Oryctolagus cuniculus PICALM, Phosphatidylinositol binding clathrin assembly protein

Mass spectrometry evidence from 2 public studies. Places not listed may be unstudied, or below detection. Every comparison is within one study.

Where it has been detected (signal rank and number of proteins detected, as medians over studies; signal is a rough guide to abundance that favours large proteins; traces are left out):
• liver (Oryctolagus cuniculus with Rabbit haemorrhagic disease virus): rank 560 of 1200 (1 study)
• liver: rank 680 of 1100 (1 study)
• heart left ventricle: rank 1400 of 4300 (1 study)